Title: MDH1 – Malate dehydrogenase, cytoplasmic in Candida albicans

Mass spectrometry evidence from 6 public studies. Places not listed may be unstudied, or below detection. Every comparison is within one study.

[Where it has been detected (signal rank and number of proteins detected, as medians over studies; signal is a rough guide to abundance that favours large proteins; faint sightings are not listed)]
- bone marrow-derived macrophages (Mus musculus with Candida albicans): #440 of 9300 (1 study)
- cultured cells: #460 of 3600 (3 studies, 220 to 810)

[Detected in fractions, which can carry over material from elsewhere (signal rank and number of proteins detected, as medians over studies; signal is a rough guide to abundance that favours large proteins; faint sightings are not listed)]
- biofilm, extracellular vesicles: #120 of 400 (1 study)
- cultured cells, mitochondria: #300 of 2000 (1 study)

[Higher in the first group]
- Spider medium vs YNB minimal medium [Candida albicans SC5314 cells]: 4-fold (n=4)